# Proximity partners of charge-reduced myelin basic protein fused to TurboID in human HEK293T cells

Myelin basic protein (MBP) is a highly basic structural protein of myelin. In multiple sclerosis, much of it is deiminated (citrullinated), a conversion of arginine to neutral citrulline that lowers its positive charge. Human HEK293T cells were transfected with an uncharged, citrulline-mimicking MBP variant fused to a Flag tag and the biotin ligase TurboID. Biotin-labelled neighbouring proteins were captured on streptavidin and compared with those labelled by Flag-TurboID alone.

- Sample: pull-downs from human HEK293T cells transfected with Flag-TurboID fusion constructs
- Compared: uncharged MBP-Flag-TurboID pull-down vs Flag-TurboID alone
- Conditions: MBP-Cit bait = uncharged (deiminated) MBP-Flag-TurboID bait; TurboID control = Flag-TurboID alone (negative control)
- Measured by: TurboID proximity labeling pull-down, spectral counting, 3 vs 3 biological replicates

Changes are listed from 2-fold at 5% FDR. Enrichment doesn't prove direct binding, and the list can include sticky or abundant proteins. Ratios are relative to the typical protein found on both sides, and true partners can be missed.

Of 1326 proteins tested, 1 was enriched.

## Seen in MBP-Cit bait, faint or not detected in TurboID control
gene,description,replicates_detected
MBP,Myelin basic protein,3/3

The MBP bait itself is clearly enriched over the TurboID-only background and was not detected in control pull-downs.